Title: TG 16:0_20:3_22:6

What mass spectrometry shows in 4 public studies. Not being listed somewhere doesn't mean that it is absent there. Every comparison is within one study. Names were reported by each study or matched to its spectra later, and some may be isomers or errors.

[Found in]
  blood plasma (Homo sapiens): 1 study
  white adipose tissue (Homo sapiens): 1 study
  lung (Mus musculus): 1 study
  lung (Mus musculus with Mycobacterium tuberculosis): 1 study
  bone marrow-derived macrophages (Mus musculus): 1 study

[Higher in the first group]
  blood plasma of adult human donors; diabetic kidney disease vs healthy control: 1.5× (n=15)
  bone marrow-derived macrophages from mice; LPS plus IFNγ vs untreated: 2.2× (n=4)

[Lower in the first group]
  lung of adult female BALB/c mice; 12 weeks after Mycobacterium tuberculosis infection vs uninfected: 1.6× (n=5)